**LDBPK_100850, Uncharacterized protein in Leishmania donovani [E9BAD0]**

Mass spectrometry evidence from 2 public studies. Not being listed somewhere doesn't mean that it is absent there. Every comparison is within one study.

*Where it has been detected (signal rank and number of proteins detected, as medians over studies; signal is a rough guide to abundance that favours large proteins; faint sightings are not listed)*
- axenic amastigotes  no. 1000 of 2500 (1 study)
- cultured cells  no. 2400 of 5800 (2 studies, 2000 to 2900)

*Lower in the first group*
- Leishmania donovani ornithine decarboxylase deletion (del-odc) promastigotes; 48 h putrescine starvation vs putrescine-supplemented 0 h: 1.3x (n=3)